Title: PE 20:5_18:0

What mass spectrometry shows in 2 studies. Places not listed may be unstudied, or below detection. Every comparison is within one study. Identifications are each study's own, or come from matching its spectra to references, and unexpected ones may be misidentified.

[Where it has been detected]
• U2OS cells (Homo sapiens)  1 study
• CD8+ T cells (Mus musculus)  1 study

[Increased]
• activated OT-I CD8+ T cells from mice expanded in culture; phosphoethanolamine (1 day) vs control medium: 1.7x (n=5)